Title: BCAM1732 – Porin in Burkholderia cenocepacia [B4ELB0]

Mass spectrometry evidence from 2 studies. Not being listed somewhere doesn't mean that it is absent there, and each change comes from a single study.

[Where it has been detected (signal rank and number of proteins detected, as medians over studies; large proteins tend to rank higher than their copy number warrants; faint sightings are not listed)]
cultured cells — no. 2100 of 3200 (2 studies, 1700 to 2400)

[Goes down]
OGC deletion vs wild type [Burkholderia cenocepacia K56-2 whole cells grown in LB]: quantified only in Wild type (n=5)
pglL and OGC double deletion vs wild type [Burkholderia cenocepacia K56-2 whole cells grown in LB]: quantified only in Wild type (n=5)
pglL deletion vs wild type [Burkholderia cenocepacia K56-2 cells]: 4.6× (n=4)